# Hordeum vulgare A0A287R6B4, Polyadenylate-binding protein

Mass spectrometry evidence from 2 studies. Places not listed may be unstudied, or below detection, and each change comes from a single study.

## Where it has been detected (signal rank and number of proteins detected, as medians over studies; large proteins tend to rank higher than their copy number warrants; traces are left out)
- shoot; no. 240 of 1800 (1 study)
- root; no. 260 of 1900 (1 study)
- root tip; no. 400 of 3900 (1 study)

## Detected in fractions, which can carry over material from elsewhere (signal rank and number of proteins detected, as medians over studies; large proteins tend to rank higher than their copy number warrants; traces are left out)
- root tip, chromosome-depleted fraction; no. 530 of 4200 (1 study)